# Gossypium hirsutum LOC107908136 (Pectinesterase)

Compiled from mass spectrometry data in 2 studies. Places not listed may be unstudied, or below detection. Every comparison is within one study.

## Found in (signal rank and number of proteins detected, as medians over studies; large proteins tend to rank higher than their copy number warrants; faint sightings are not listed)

- pollen — no. 170 of 810 (1 study)
- mature pollen — no. 460 of 4400 (1 study)
- pollen, binucleate microspore stage — no. 2700 of 4500 (1 study)
- pollen, tetrad stage — no. 3100 of 4400 (1 study)